## Chlamydomonas reinhardtii CHLRE_08g364300v5 (VWFA domain-containing protein)

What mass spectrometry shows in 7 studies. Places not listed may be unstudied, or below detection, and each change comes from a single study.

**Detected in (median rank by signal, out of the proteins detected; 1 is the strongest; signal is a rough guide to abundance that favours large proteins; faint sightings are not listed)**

• cultured cells — #1600 of 4000 (4 studies, 1100 to 3800)

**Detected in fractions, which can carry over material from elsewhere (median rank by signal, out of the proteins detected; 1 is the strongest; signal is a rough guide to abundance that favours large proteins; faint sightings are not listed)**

• cilia — #140 of 1100 (1 study)
• cultured cells, extracellular vesicles — #320 of 1400 (1 study)
• cultured cells, cilia — #240 of 820 (1 study)

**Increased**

• very low CO2 (24 h) vs high CO2, in wild type [Chlamydomonas reinhardtii CC-4349 cells grown photoautotrophically]: 1.6-fold (n=6)